## Y-box-binding protein 2 (Ybx2), Mus musculus

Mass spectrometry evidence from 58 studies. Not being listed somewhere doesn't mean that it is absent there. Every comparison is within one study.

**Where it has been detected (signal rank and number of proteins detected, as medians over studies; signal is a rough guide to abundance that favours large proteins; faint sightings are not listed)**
round spermatids  #18 of 5200 (1 study)
full-grown oocytes  #36 of 3200 (2 studies, 32 to 40)
germinal vesicle oocytes  #46 of 3800 (2 studies, 45 to 47)
mini-oocytes  #85 of 6000 (1 study)
oocytes  #50 of 2000 (8 studies, middle half 22 to 140)
late 1-cell embryo  #110 of 5200 (2 studies, 91 to 120)
testis  #120 of 5200 (9 studies, middle half 63 to 360)
MII oocytes  #120 of 3800 (4 studies, 78 to 120)
metaphase II oocytes  #95 of 1600 (1 study)
oocytes and preimplantation embryos  #140 of 2600 (1 study)
1-cell embryo  #140 of 2000 (2 studies, 130 to 150)
late 2-cell embryo  #400 of 5200 (2 studies, 280 to 520)
colon (Mus musculus with Citrobacter rodentium)  #460 of 4700 (1 study)
Th2 cells  #760 of 7100 (1 study)
blastocyst  #750 of 4200 (3 studies, 380 to 3500)
right ventricle  #1200 of 4900 (1 study)
2-cell embryo  #760 of 1800 (2 studies, 670 to 850)
ovary  #1800 of 7900 (1 study)
cortical GFP-negative cells  #1500 of 3900 (2 studies, 1100 to 1900)
8-cell embryo  #1500 of 3900 (2 studies, 840 to 2200)
morula  #1500 of 3500 (2 studies, 890 to 2100)
heart  #2100 of 4600 (5 studies, 1000 to 3200)
rectus femoris muscle  #1800 of 2700 (1 study)
skeletal muscle  #2300 of 3600 (1 study)
cardiomyocytes  #3000 of 5500 (1 study)
distal colon  #3100 of 6000 (1 study)
brown adipose tissue  #3200 of 6000 (5 studies, 1400 to 4400)
cortical neurons  #4900 of 8600 (1 study)
gonadal adipose tissue  #4400 of 6400 (1 study)

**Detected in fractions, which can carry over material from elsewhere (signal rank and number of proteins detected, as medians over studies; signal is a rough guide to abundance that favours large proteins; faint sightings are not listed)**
testis, 80S ribosomes  #27 of 1400 (1 study)
pachytene/diplotene/diakinesis spermatocytes, chromatin  #44 of 2000 (1 study)
leptotene/zygotene spermatocytes, chromatin  #380 of 1700 (1 study)

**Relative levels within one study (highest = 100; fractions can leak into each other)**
germinal vesicle oocytes 100, metaphase II oocytes 39, 1-cell embryo 25, blastocyst 3, down to 4-cell embryo 1
late 1-cell embryo 100, MII oocytes 81, late 2-cell embryo 35
MII oocytes 100, late 1-cell embryo 89, late 2-cell embryo 21, 4-cell embryo 11, down to blastocyst 2
heart 100, skeletal muscle 71, kidney 37, gonadal adipose tissue 31, down to small intestine 13

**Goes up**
activated CD8+ T cells isolated from spleen and lymph nodes of mice; D-alpha-hydroxybutyrate vs control: quantified only in DAHB (n=3)
oocytes isolated from mouse ovaries; postnatal day 5 vs day 2: 2.6x (n=6)
oocytes isolated from mouse ovaries; postnatal day 10 vs day 5: 2x (n=6)
subcutaneous white adipose tissue of male C57BL/6J mice; cold (5 °C) vs thermoneutral (30 °C), 3 weeks: 3.6x (n=5)

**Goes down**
mouse oocytes and pre-implantation embryos, zona pellucida removed; 2-cell vs 1-cell embryo: 20x (n=2)
mouse oocytes and preimplantation embryos; 4-cell embryo vs late 2-cell embryo: 2x (n=3)
mouse oocytes and preimplantation embryos; 8-cell embryo vs 4-cell embryo: 2.7x (n=3)
blastocysts from C57BL/6J female x PWK/PhJ male mice, cultured in vitro from 8-cell embryos vs full-grown oocytes of C57BL/6J female mice; blastocyst vs full-grown oocyte: 14x (n=2)
EpCAM+ colonic epithelial cells sorted from distal colon of C57BL/6 mice; wild-type C. rodentium-attached cells (6 dpi) vs uninfected: 3.9x (n=3)
EpCAM+ colonic epithelial cells sorted from distal colon of C57BL/6 mice; CRM12 C. rodentium-attached cells (6 dpi) vs uninfected: 3.7x (n=3)
cultured early preimplantation embryos of mice; untreated culture for 12 h vs 0 h: 1.9x (n=2)
mouse embryonic stem cell-derived gastruloids; 96 h vs 0 h: 1.6x (n=3)
mouse embryonic stem cell-derived gastruloids; 120 h vs 0 h: quantified only in 0 h (n=3)
medium conditioned for 24 h by gonadal white adipose tissue adipocytes from high-fat-diet-fed mice; medium from Atg7 knockout adipocytes vs medium from wild type adipocytes, both on high-fat diet: 2.8x (n=4)
intestinal epithelial cells isolated from the colon of mice; wild-type Citrobacter rodentium infection vs uninfected: 1.8x (n=2)
kidney of mice with hepatocyte-specific Uox deletion and control mice; liver-specific Uox knockout vs control: 1.7x (n=6)
late 2-cell embryos of B6D2F1 mice vs late 1-cell embryos of B6D2F1 mice; late 2-cell embryos vs late 1-cell embryos: 2.9x (n=2)
mouse oocytes and preimplantation embryos; late 2-cell embryo vs late 1-cell embryo: 4.2x (n=3)
mouse MIN6 pancreatic beta-cells; Tmed6 knockdown vs control: 1.6x (n=4)
oocyte-like cells (mini-oocytes) induced in culture from mouse embryonic stem cells vs fully grown oocytes collected from ovaries of mice; 4F mini-oocytes (day 21) vs in vivo fully grown oocytes: 2.9x (n=3)
oocyte-like cells (mini-oocytes) induced in culture from mouse embryonic stem cells vs fully grown oocytes collected from ovaries of mice; 8F mini-oocytes (day 21) vs in vivo fully grown oocytes: 2.3x (n=3)
primary hepatocytes isolated from liver of adult male C57BL/6NTac mice and 2D-cultured vs liver of adult male C57BL/6NTac mice; 24 h 2D culture of primary hepatocytes vs whole liver: 2.3x (n=8)
testis of 11-month-old male mice; human aromatase overexpression (AROM+) vs wild type: 1.9x (n=3)
testis of six-week-old male C57 mice; NHWD870 (4 mg/kg, 3 weeks) vs untreated: 1.9x (n=3)

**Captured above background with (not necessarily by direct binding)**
beta-TC3 mouse pancreatic beta cells; SMNDC1 pull-down vs control pull-down: quantified only in SMNDC1 IP (n=2)

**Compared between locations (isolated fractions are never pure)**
Mus musculus; GFP-positive interneurons vs GFP-negative cells, both from sham mice: 3.1x higher (n=6)
Mus musculus; GFP-positive interneurons vs GFP-negative cells, both sham: 1.7x higher (n=6)